AAMDC (Adiposis associated Mth938 domain containing) in Equus caballus

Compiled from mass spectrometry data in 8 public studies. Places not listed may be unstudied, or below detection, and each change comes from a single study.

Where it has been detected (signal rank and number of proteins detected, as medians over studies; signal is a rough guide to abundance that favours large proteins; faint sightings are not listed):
* deep digital flexor tendon — no. 340 of 3900 (1 study)
* superficial digital flexor tendon — no. 390 of 4600 (1 study)
* left ventricle — no. 360 of 3600 (2 studies, 240 to 490)
* common digital extensor tendon — no. 440 of 3800 (1 study)
* right atrium — no. 460 of 3900 (2 studies, 300 to 610)
* right ventricle — no. 500 of 4600 (1 study)
* left atrium — no. 500 of 3100 (3 studies, 300 to 600)
* articular cartilage — no. 760 of 3000 (1 study)
* dental pulp — no. 520 of 880 (1 study)
* endometrium — no. 900 of 2000 (1 study)
* myofibroblasts — no. 2200 of 3200 (1 study)